== Fjoh_4065, Ribonucleoside-diphosphate reductase, alpha chain in Flavobacterium johnsoniae [A5FCJ4] ==

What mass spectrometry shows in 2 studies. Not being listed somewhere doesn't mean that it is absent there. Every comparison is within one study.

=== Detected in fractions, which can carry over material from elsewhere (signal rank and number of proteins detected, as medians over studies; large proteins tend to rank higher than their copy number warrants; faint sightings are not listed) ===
* cultured cells, outer membrane	no. 320 of 1800 (1 study)
* cultured cells, soluble fraction	no. 530 of 2400 (1 study)
* cultured cells, membranes	no. 530 of 1800 (1 study)